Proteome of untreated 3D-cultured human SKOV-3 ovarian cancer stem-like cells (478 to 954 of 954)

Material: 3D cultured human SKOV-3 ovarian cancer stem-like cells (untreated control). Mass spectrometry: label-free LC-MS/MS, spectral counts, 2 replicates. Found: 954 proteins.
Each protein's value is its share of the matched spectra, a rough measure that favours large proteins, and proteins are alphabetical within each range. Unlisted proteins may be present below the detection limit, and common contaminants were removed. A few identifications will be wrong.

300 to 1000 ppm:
AAMDC (Mth938 domain-containing protein); ACAT2 (Acetyl-CoA acetyltransferase, cytosolic); ACIN1 (Apoptotic chromatin condensation inducer in the nucleus); ACO2 (Aconitate hydratase, mitochondrial); ACP1 (Low molecular weight phosphotyrosine protein phosphatase); ADAR (Double-stranded RNA-specific adenosine deaminase); ADRM1 (Proteasomal ubiquitin receptor ADRM1); AHNAK (Neuroblast differentiation-associated protein AHNAK); AKT1S1 (Proline-rich AKT1 substrate 1); ANP32A (Acidic leucine-rich nuclear phosphoprotein 32 family member A); ANXA11 (Annexin A11); ANXA4 (Annexin A4); ANXA7 (Annexin A7); APOE (Apolipoprotein E); ARHGDIA (Rho GDP-dissociation inhibitor 1); ARL3 (ADP-ribosylation factor-like protein 3); ARL6IP4 (ADP-ribosylation factor-like protein 6-interacting protein 4); ATF7 (Cyclic AMP-dependent transcription factor ATF-7); BAG2 (BAG family molecular chaperone regulator 2); BAG3 (BAG family molecular chaperone regulator 3); BCAS2 (Pre-mRNA-splicing factor SPF27); BLOC1S3 (Biogenesis of lysosome-related organelles complex 1 subunit 3); BOD1L1/BOD1 (Biorientation of chromosomes in cell division protein 1-like 1); C11orf54 (Ester hydrolase C11orf54); C19orf25 (UPF0449 protein C19orf25); C19orf53 (Leydig cell tumor 10 kDa protein homolog).
C1orf50 (Uncharacterized protein C1orf50); C1orf52 (UPF0690 protein C1orf52); C8orf33 (UPF0488 protein C8orf33); C9orf78 (Splicing factor C9orf78); CALM2 (EF-hand calcium-binding domain-containing protein 11); CAP1 (Adenylyl cyclase-associated protein 1); CAPRIN1 (Caprin-1); CAPZA1 (F-actin-capping protein subunit alpha-1); CASP1/CARD16 (Caspase-1); CCDC137 (Coiled-coil domain-containing protein 137); CCDC22 (Coiled-coil domain-containing protein 22); CCDC50 (Coiled-coil domain-containing protein 50); CCDC86 (Coiled-coil domain-containing protein 86); CCT3 (T-complex protein 1 subunit gamma); CCT7 (T-complex protein 1 subunit eta); CCT8 (T-complex protein 1 subunit theta); CDA (Cytidine deaminase); CDC42EP4 (Cdc42 effector protein 4); CDK1 (Cyclin-dependent kinase 1); CELF2 (CUGBP Elav-like family member 2); CENPV (Centromere protein V); CFL2 (Cofilin-2); CGGBP1 (CGG triplet repeat-binding protein 1); CHCHD1 (Small ribosomal subunit protein mS37); CHCHD2P9/CHCHD2 (Putative coiled-coil-helix-coiled-coil-helix domain-containing protein CHCHD2P9, mitochondrial); CHCHD5 (Coiled-coil-helix-coiled-coil-helix domain-containing protein 5).
CHCHD6 (MICOS complex subunit MIC25); CHMP2B (Charged multivesicular body protein 2b); CHMP4B (Charged multivesicular body protein 4b); CKAP4 (Cytoskeleton-associated protein 4); CKMT1A (Creatine kinase U-type, mitochondrial); CLPP (ATP-dependent Clp protease proteolytic subunit, mitochondrial); CLTB (Clathrin light chain B); CMC2 (COX assembly mitochondrial protein); CNPY2 (Protein canopy homolog 2); CNPY3 (Protein canopy homolog 3); CNPY4 (Protein canopy homolog 4); COL5A2 (Collagen alpha-2(V) chain); COMMD6 (COMM domain-containing protein 6); COPZ1 (Coatomer subunit zeta-1); COX6C (Cytochrome c oxidase subunit 6C); COX7A2 (Cytochrome c oxidase subunit 7A2, mitochondrial); CST3 (Cystatin-C); CTSB (Cathepsin B); CUSTOS (Protein CUSTOS); CXXC4 (CXXC-type zinc finger protein 4); DBNL (Drebrin-like protein); DDTL/DDT (D-dopachrome decarboxylase-like protein); DDX17 (Probable ATP-dependent RNA helicase DDX17); DECR1 (2,4-dienoyl-CoA reductase [(3E)-enoyl-CoA-producing], mitochondrial); DENR (Density-regulated protein); DFFA (DNA fragmentation factor subunit alpha).
DHFR/DHFR2 (Dihydrofolate reductase); DHX9 (ATP-dependent RNA helicase A); DLX6 (Homeobox protein DLX-6); DNAJB1/DNAJB4 (DnaJ homolog subfamily B member 1); DNAJC17 (DnaJ homolog subfamily C member 17); DNAJC19 (Mitochondrial import inner membrane translocase subunit TIM14); DUSP3 (Dual specificity protein phosphatase 3); EEF1B2 (Elongation factor 1-beta); EHMT2 (Histone-lysine N-methyltransferase EHMT2); EIF2S2 (Eukaryotic translation initiation factor 2 subunit 2); EIF4B (Eukaryotic translation initiation factor 4B); EIF4EBP2 (Eukaryotic translation initiation factor 4E-binding protein 2); EIF4ENIF1 (Eukaryotic translation initiation factor 4E transporter); ELOB (Elongin-B); ENAH/EVL (Protein enabled homolog); ENO2 (Gamma-enolase); EWSR1 (RNA-binding protein EWS); EXOSC1 (Exosome complex component CSL4); EZR/RDX (Ezrin); FAHD1 (Oxaloacetate tautomerase FAHD1, mitochondrial); FAM107B (Family with sequence similarity 107 member B); FAM162A (Protein FAM162A); FDX2 (Ferredoxin-2, mitochondrial); FGFBP3 (Fibroblast growth factor-binding protein 3); FIGNL1/VPS4A (Fidgetin-like protein 1); FUBP3 (Far upstream element-binding protein 3).
GART (Trifunctional purine biosynthetic protein adenosine-3); GCSH (Glycine cleavage system H protein, mitochondrial); GDI1/GDI2 (Rab GDP dissociation inhibitor alpha); GINS3 (DNA replication complex GINS protein PSF3); GLOD4 (Glyoxalase domain-containing protein 4); GLRX (Glutaredoxin-1); GLRX5 (Glutaredoxin-related protein 5, mitochondrial); GMPS (GMP synthase [glutamine-hydrolyzing]); GNS (N-acetylglucosamine-6-sulfatase); GON7 (EKC/KEOPS complex subunit GON7); GOT1 (Aspartate aminotransferase, cytoplasmic); GOT2 (Aspartate aminotransferase, mitochondrial); GPI (glucose-6-phosphate isomerase); GUK1 (Guanylate kinase); H3C1/H3-3A/H3-4 (Histone H3.1); HAGH (Hydroxyacylglutathione hydrolase, mitochondrial); HDGFL2 (Hepatoma-derived growth factor-related protein 2); HIGD1A (HIG1 domain family member 1A, mitochondrial); HINT2 (Adenosine 5'-monophosphoramidase HINT2); HMGN5 (High mobility group nucleosome-binding domain-containing protein 5); HNRNPA3 (Heterogeneous nuclear ribonucleoprotein A3); HNRNPDL (Heterogeneous nuclear ribonucleoprotein D-like); HNRNPH3 (Heterogeneous nuclear ribonucleoprotein H3); HNRNPU (Heterogeneous nuclear ribonucleoprotein U); HP1BP3 (Heterochromatin protein 1-binding protein 3); HSD17B4 (17-beta-hydroxysteroid dehydrogenase 4).
HSP90AA1/HSP90AB1/HSP90AA2P/… (Heat shock protein HSP 90-alpha); IGF2BP2 (Insulin-like growth factor 2 mRNA-binding protein 2); IGF2BP3 (Insulin-like growth factor 2 mRNA-binding protein 3); INIP (SOSS complex subunit C); IRF2BP2 (Interferon regulatory factor 2-binding protein 2); IRF2BPL (Probable E3 ubiquitin-protein ligase IRF2BPL); ISCU (Iron-sulfur cluster assembly enzyme ISCU); KIAA1191 (Putative monooxygenase p33MONOX); KTN1 (Kinectin); LEMD3 (Inner nuclear membrane protein Man1); LIMD2 (LIM domain-containing protein 2); LSM12 (Protein LSM12); LSM3 (U6 snRNA-associated Sm-like protein LSm3); LUC7L2 (Putative RNA-binding protein Luc7-like 2); LYPLA1 (Acyl-protein thioesterase 1); LYRM4 (LYR motif-containing protein 4); LYRM7 (Complex III assembly factor LYRM7); LYSMD1 (LysM and putative peptidoglycan-binding domain-containing protein 1); MAN2B1 (Lysosomal alpha-mannosidase); MAP7D1 (MAP7 domain-containing protein 1); MATR3 (Matrin-3); MBD2 (Methyl-CpG-binding domain protein 2); MBD3 (Methyl-CpG-binding domain protein 3); MED9 (Mediator of RNA polymerase II transcription subunit 9); MRPL17 (Large ribosomal subunit protein bL17m); MRPL18 (Large ribosomal subunit protein uL18m).
MRPL2 (Large ribosomal subunit protein uL2m); MRPL33 (Large ribosomal subunit protein bL33m); MRPL40 (Large ribosomal subunit protein mL40); MRPL43 (Large ribosomal subunit protein mL43); MRPL55 (Large ribosomal subunit protein mL55); MRPS17 (Small ribosomal subunit protein uS17m); MRPS18B (Small ribosomal subunit protein mS40); MRPS28 (Small ribosomal subunit protein bS1m); MRPS33 (Small ribosomal subunit protein mS33); MRPS35 (Small ribosomal subunit protein mS35); MRPS6 (Small ribosomal subunit protein bS6m); MT-ATP8 (ATP synthase F(0) complex subunit 8); MTHFD1 (C-1-tetrahydrofolate synthase, cytoplasmic); MYCBP (c-Myc-binding protein); MYDGF (Myeloid-derived growth factor); MZT1 (Mitotic-spindle organizing protein 1); NACA (Nascent polypeptide-associated complex subunit alpha, muscle-specific form); NANS (N-acetylneuraminate-9-phosphate synthase); NASP (Nuclear autoantigenic sperm protein); NCOA6 (Nuclear receptor coactivator 6); NDUFS5 (NADH dehydrogenase [ubiquinone] iron-sulfur protein 5); NDUFV2 (NADH dehydrogenase [ubiquinone] flavoprotein 2, mitochondrial); NHP2 (H/ACA ribonucleoprotein complex subunit 2); NOSIP (Nitric oxide synthase-interacting protein); NOVA1/NOVA2 (RNA-binding protein Nova-1); NPC2 (NPC intracellular cholesterol transporter 2).
NTS (Neurotensin/neuromedin N); NUP153 (Nuclear pore complex protein Nup153); NUP35 (Nucleoporin NUP35); NUP98 (Nuclear pore complex protein Nup98-Nup96); PABPC4 (Polyadenylate-binding protein 4); PABPN1 (Polyadenylate-binding protein 2); PAFAH1B2 (Platelet-activating factor acetylhydrolase IB subunit alpha2); PAK2 (Serine/threonine-protein kinase PAK 2); PAWR (PRKC apoptosis WT1 regulator protein); PCBP3 (Poly(rC) binding protein 3); PCLAF (PCNA-associated factor); PCM1 (Pericentriolar material 1 protein); PCMT1 (Protein-L-isoaspartate(D-aspartate) O-methyltransferase); PDCD10 (Programmed cell death 10); PDLIM7 (PDZ and LIM domain protein 7); PDRG1 (p53 and DNA damage-regulated protein 1); PEA15 (Astrocytic phosphoprotein PEA-15); PFN2 (Profilin-2); PGLS (6-phosphogluconolactonase); PIR (Pirin); POLE3 (DNA polymerase epsilon subunit 3); POLE4 (DNA polymerase epsilon subunit 4); POLR2M (DNA-directed RNA polymerase II subunit GRINL1A, isoforms 4/5); POLR3D (DNA-directed RNA polymerase III subunit RPC4); POLR3K (DNA-directed RNA polymerase III subunit RPC10); POMP (Proteasome maturation protein).
PPIH (Peptidyl-prolyl cis-trans isomerase H); PPP1R14B (Protein phosphatase 1 regulatory subunit 14B); PQBP1 (Polyglutamine-binding protein 1); PRKCSH (Glucosidase 2 subunit beta); PRPF3 (U4/U6 small nuclear ribonucleoprotein Prp3); PRRC2C (Protein PRRC2C); PRRX1/PRRX2 (Paired mesoderm homeobox protein 1); PSMA4 (Proteasome subunit alpha type); PSMA5 (Proteasome subunit alpha type-5); PSMA6 (Proteasome subunit alpha type-6); PSMD11 (26S proteasome non-ATPase regulatory subunit 11); RANBP3 (Ran-binding protein 3); RBM14 (RNA-binding protein 14); RBM34 (RNA-binding protein 34); RBM42 (RNA-binding protein 42); RBMS1 (RNA-binding motif, single-stranded-interacting protein 1); RBMX/RBMXL1 (RNA-binding motif protein, X chromosome); RCN1 (Reticulocalbin-1); RFC4 (Replication factor C subunit 4); RMI2 (RecQ-mediated genome instability protein 2); RNASEH2C (Ribonuclease H2 subunit C); RPA3 (Replication protein A 14 kDa subunit); RPE (ribulose-phosphate 3-epimerase); RPL13A/RPL13AP3 (Large ribosomal subunit protein uL13); RPL14 (Large ribosomal subunit protein eL14); RPL18 (Large ribosomal subunit protein eL18).
RPL35A (Large ribosomal subunit protein eL33); RPL5 (Large ribosomal subunit protein uL18); RPP25 (Ribonuclease P protein subunit p25); RPRD1B (Regulation of nuclear pre-mRNA domain-containing protein 1B); RPS26/RPS26P11 (Small ribosomal subunit protein eS26); RPS27/RPS27L (Small ribosomal subunit protein eS27); RRP15 (RRP15-like protein); RSRC2 (Arginine/serine-rich coiled-coil protein 2); RTCB (RNA-splicing ligase RtcB homolog); RTRAF (RNA transcription, translation and transport factor protein); RUVBL1 (RuvB-like 1); S100A13 (Protein S100-A13); SCOC (Short coiled-coil protein); SF3A2 (Splicing factor 3A subunit 2); SF3B2 (Splicing factor 3B subunit 2); SGTA (Small glutamine-rich tetratricopeptide repeat-containing protein alpha); SH3BGRL3 (SH3 domain-binding glutamic acid-rich-like protein 3); SLAIN2 (SLAIN motif-containing protein 2); SNRPE (Small nuclear ribonucleoprotein E); SNX12 (Sorting nexin-12); SNX3 (Sorting nexin-3); SNX5 (Sorting nexin-5); SRA1 (Steroid receptor RNA activator 1); SRSF10 (Serine/arginine-rich splicing factor 10); SRSF11 (Serine/arginine-rich splicing factor 11); SRSF4/SRSF5 (Serine/arginine-rich splicing factor 4).
SS18 (SS18 subunit of BAF chromatin remodeling complex); SSB (Lupus La protein); STMN2 (Stathmin-2); SUB1 (Activated RNA polymerase II transcriptional coactivator p15); SUCLG1 (Succinate--CoA ligase [ADP/GDP-forming] subunit alpha, mitochondrial); SUMF2 (Inactive C-alpha-formylglycine-generating enzyme 2); SUMO1P1/SUMO1 (Small ubiquitin-related modifier 5); SZRD1 (SUZ RNA-binding domain-containing); TAF9/TAF9B (Transcription initiation factor TFIID subunit 9); TAGLN (Transgelin); TCEAL5/TCEAL6/TCEAL3 (Transcription elongation factor A protein-like 5); TIA1 (Cytotoxic granule associated RNA binding protein TIA1); TMA7B/TMA7 (Translation machinery-associated protein 7B); TMOD3 (Tropomodulin-3); TPR (Nucleoprotein TPR); TRMT10C (tRNA methyltransferase 10 homolog C); TSTD1 (Thiosulfate:glutathione sulfurtransferase); TUBA1C (Tubulin alpha chain); TUBB4B (Tubulin beta-4B chain); TUBB8B (Tubulin beta 8B); U2AF2 (Splicing factor U2AF 65 kDa subunit); UBE2N/UBE2NL (Ubiquitin-conjugating enzyme E2 N); UBXN1 (UBX domain-containing protein 1); UQCRC2 (Cytochrome b-c1 complex subunit 2, mitochondrial); VDAC2 (Non-selective voltage-gated ion channel VDAC2); VGLL4 (Transcription cofactor vestigial-like protein 4).
WARS1 (Tryptophanyl-tRNA synthetase); WIPF2 (WAS/WASL-interacting protein family member 2); XRN2 (5'-3' exoribonuclease 2); YARS1 (Tyrosine--tRNA ligase, cytoplasmic); YBX3 (Y-box-binding protein 3); YWHAB (14-3-3 protein beta/alpha); ZC3H15 (Zinc finger CCCH domain-containing protein 15); ZC3HAV1L (Zinc finger CCCH-type antiviral protein 1-like); ZNF346 (Zinc finger protein 346); ZNF428 (Zinc finger protein 428).

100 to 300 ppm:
ABI2 (Abl interactor 2); ACOT6/ACOT2/ACOT1 (Acyl-coenzyme A thioesterase 6); ACTN4/ACTN1 (Alpha-actinin-4); ACTR3 (Actin-related protein 3); ADNP (Activity-dependent neuroprotector homeobox protein); AK3 (GTP:AMP phosphotransferase AK3, mitochondrial); ANXA5 (Annexin A5); APEX1 (exodeoxyribonuclease III); ARID3B (AT-rich interactive domain-containing protein 3B); ATF1 (Cyclic AMP-dependent transcription factor ATF-1).
ATP5F1E (ATP synthase F(1) complex subunit epsilon, mitochondrial); ATP5IF1 (ATPase inhibitor, mitochondrial); ATP5MF (ATP synthase F(0) complex subunit f, mitochondrial); ATP5PB (ATP synthase peripheral stalk subunit b, mitochondrial); BCL7A/BCL7C/BCL7B (B-cell CLL/lymphoma 7 protein family member A); BID (BH3-interacting domain death agonist); BORCS7 (BLOC-1-related complex subunit 7); BRK1 (Protein BRICK1); C11orf98 (Uncharacterized protein C11orf98); C1orf174 (UPF0688 protein C1orf174).
C2orf49 (Ashwin); CAPZB (F-actin-capping protein subunit beta); CCDC6 (Coiled-coil domain-containing protein 6); CDC42EP1 (Cdc42 effector protein 1); CDK2AP1 (Cyclin-dependent kinase 2-associated protein 1); CFDP1 (Craniofacial development protein 1); CFH/CFHR1 (Complement factor H); CIAO2B (Cytosolic iron-sulfur assembly component 2B); CIAPIN1 (Anamorsin); CKS1B (Cyclin-dependent kinases regulatory subunit 1).
COPS8 (COP9 signalosome complex subunit 8); COX17 (Cytochrome c oxidase copper chaperone); COX4I1 (Cytochrome c oxidase subunit 4 isoform 1, mitochondrial); CRYZ (Quinone oxidoreductase); CWC27 (Spliceosome-associated protein CWC27 homolog); DAG1 (Dystroglycan 1); DAZAP1 (DAZ-associated protein 1); DAZAP2 (DAZ-associated protein 2); DEK (Protein DEK); DLX5/DLX2 (Homeobox protein DLX-5).
ECI2 (Enoyl-CoA delta isomerase 2); EIF1B (Eukaryotic translation initiation factor 1b); ELAVL1 (ELAV-like protein 1); ESPN (Espin); FAM168A (Protein FAM168A); FAM168B (Myelin-associated neurite-outgrowth inhibitor); FAM32A (Protein FAM32A); FARSA (Phenylalanine--tRNA ligase alpha subunit); FEN1 (Flap endonuclease 1); FHL3 (Four and a half LIM domains protein 3).
FOXK2 (Forkhead box protein K2); FTH1 (Ferritin heavy chain); FUS (RNA-binding protein FUS); G3BP2 (G3BP stress granule assembly factor 2); GAMT (Guanidinoacetate N-methyltransferase); GIGYF2 (GRB10 interacting GYF protein 2); GLUD1/GLUD2 (Glutamate dehydrogenase 1, mitochondrial); GPALPP1 (GPALPP motifs-containing protein 1); GRHPR (Glyoxylate reductase/hydroxypyruvate reductase); GSS (Glutathione synthetase).
GTF2F2 (General transcription factor IIF subunit 2); HEBP1 (Heme-binding protein 1); HIBCH (3-hydroxyisobutyryl-CoA hydrolase, mitochondrial); HNRNPF (Heterogeneous nuclear ribonucleoprotein F); HNRNPL (Heterogeneous nuclear ribonucleoprotein L); HSDL2 (Hydroxysteroid dehydrogenase-like protein 2); HYOU1 (Hypoxia up-regulated protein 1); IMMT (MICOS complex subunit MIC60); ISOC2 (Isochorismatase domain-containing protein 2); ITGB1 (Integrin beta-1).
JUND (Transcription factor JunD); KHDRBS1/KHDRBS2 (KH domain-containing, RNA-binding, signal transduction-associated protein 1); LARP1 (La-related protein 1); LDHB (L-lactate dehydrogenase B chain); LENG1 (Leukocyte receptor cluster member 1); LPP (Lipoma-preferred partner); LYSMD2 (LysM and putative peptidoglycan-binding domain-containing protein 2); LZTFL1 (Leucine zipper transcription factor-like protein 1); MAPRE1 (Microtubule-associated protein RP/EB family member 1); MEA1 (Male-enhanced antigen 1).
Mgu (Uroporphyrinogen-III synthase); MNAT1 (CDK-activating kinase assembly factor MAT1); MRPL23 (Large ribosomal subunit protein uL23m); MRPL4 (Large ribosomal subunit protein uL4m); MRPL45 (Large ribosomal subunit protein mL45); MRPS12 (Small ribosomal subunit protein uS12m); MRPS22 (Small ribosomal subunit protein mS22); MSRB2 (Methionine-R-sulfoxide reductase B2, mitochondrial); MSRB3 (Methionine-R-sulfoxide reductase B3); MT2A/MT1E/MT1G/… (Metallothionein-2).
MYH9/MYH10/MYH11 (Myosin-9); MZT2B/MZT2A (Mitotic-spindle organizing protein 2B); NAA10 (N-alpha-acetyltransferase 10); NAPG (Gamma-soluble NSF attachment protein); NDUFA12 (NADH dehydrogenase [ubiquinone] 1 alpha subcomplex subunit 12); NDUFA6 (NADH dehydrogenase [ubiquinone] 1 alpha subcomplex subunit 6); NDUFB1 (NADH dehydrogenase [ubiquinone] 1 beta subcomplex subunit 1); NDUFB9 (NADH dehydrogenase [ubiquinone] 1 beta subcomplex subunit 9); NELFA (Negative elongation factor A); NOPCHAP1 (NOP protein chaperone 1).
NUCB2 (Nucleobindin-2); NUDCD2 (NudC domain-containing protein 2); NUDT9 (ADP-ribose pyrophosphatase, mitochondrial); NUFIP2 (FMR1-interacting protein NUFIP2); OLA1 (Obg-like ATPase 1); PAICS (Bifunctional phosphoribosylaminoimidazole carboxylase/phosphoribosylaminoimidazole succinocarboxamide synthetase); PARP1 (Poly [ADP-ribose] polymerase 1); PAX1/PAX9 (Paired box protein Pax-1); PCK2 (Phosphoenolpyruvate carboxykinase [GTP], mitochondrial); PDLIM1 (PDZ and LIM domain protein 1).
PFDN4 (Prefoldin subunit 4); PGP (Glycerol-3-phosphate phosphatase); PGRMC1 (Membrane-associated progesterone receptor component 1); POLR1D (DNA-directed RNA polymerases I and III subunit RPAC2); PPP1R1C (Protein phosphatase 1 regulatory subunit 1C); PPT1 (Palmitoyl-protein thioesterase 1); PRPF31 (U4/U6 small nuclear ribonucleoprotein Prp31); PSMC1 (26S proteasome regulatory subunit 4); PSMC3IP (Homologous-pairing protein 2 homolog); PSME3 (Proteasome activator subunit 3).
PSME3IP1 (Proteasome activator subunit 3 interacting protein 1); PUF60 (Poly(U)-binding-splicing factor PUF60); PUM1 (Pumilio homolog 1); PYGO2 (Pygopus homolog 2); RAMACL (RNA guanine-N7 methyltransferase-activating subunit-like protein); RBIS (Ribosomal biogenesis factor); RBPMS (RNA-binding protein with multiple splicing); RCC1 (Regulator of chromosome condensation); RNASEH2A (Ribonuclease H2 subunit A); RNF114 (E3 ubiquitin-protein ligase RNF114).
RPAP3 (RNA polymerase II-associated protein 3); RPL39/RPL39P5 (Large ribosomal subunit protein eL39); RRP1B (Ribosomal RNA processing protein 1 homolog B); RSU1 (Ras suppressor protein 1); SAFB (Scaffold attachment factor B1); SAP30BP (SAP30-binding protein); SARS1 (Serine--tRNA ligase, cytoplasmic); SEPTIN11 (Septin-11); SH3BGRL (Adapter SH3BGRL); SHOX/SHOX2 (Short stature homeobox protein).
SLX9 (Ribosome biogenesis protein SLX9 homolog); SNRNP70 (U1 small nuclear ribonucleoprotein 70 kDa); SRSF6 (Serine/arginine-rich splicing factor 6); SS18L2 (SS18-like protein 2); STAU2 (Double-stranded RNA-binding protein Staufen homolog 2); STUB1 (E3 ubiquitin-protein ligase CHIP); SUGP1 (SURP and G-patch domain-containing protein 1); SYF2 (Pre-mRNA-splicing factor SYF2); SYNCRIP (Heterogeneous nuclear ribonucleoprotein Q); TAF15 (TATA-binding protein-associated factor 2N).
TARDBP (TAR DNA-binding protein 43); TCF12 (Transcription factor 12); TCP1 (T-complex protein 1 subunit alpha); THRAP3 (Thyroid hormone receptor-associated protein 3); TMA16 (Translation machinery-associated protein 16); TMSB15A/TMSB15B (Thymosin beta-15A); TNRC6B (Trinucleotide repeat-containing gene 6B protein); TOLLIP (Toll-interacting protein); TOMM22 (Mitochondrial import receptor subunit TOM22 homolog); TOMM6 (Mitochondrial import receptor subunit TOM6 homolog).
TOR1AIP1 (Torsin-1A-interacting protein 1); TPD52L1 (Tumor protein D53); TSC22D4 (TSC22 domain family protein 4); TTC9C (Tetratricopeptide repeat protein 9C); TXN (Thioredoxin); UACA (Uveal autoantigen with coiled-coil domains and ankyrin repeats); UBAP2 (Ubiquitin-associated protein 2); UBE2I (SUMO-conjugating enzyme UBC9); UBFD1 (Ubiquitin domain-containing protein UBFD1); UBQLN1 (Ubiquilin-1).
VAPB/VAPA (Vesicle-associated membrane protein-associated protein B/C); VASP (Vasodilator-stimulated phosphoprotein); VAT1 (Synaptic vesicle membrane protein VAT-1 homolog); YBX2 (Y-box-binding protein 2); YTHDF2 (YTH domain-containing family protein 2); YWHAE (14-3-3 protein epsilon); YWHAG (14-3-3 protein gamma); YWHAQ (14-3-3 protein theta); ZFAND5 (AN1-type zinc finger protein 5); ZNF207 (BUB3-interacting and GLEBS motif-containing protein ZNF207).
ZRANB2 (Zinc finger Ran-binding domain-containing protein 2).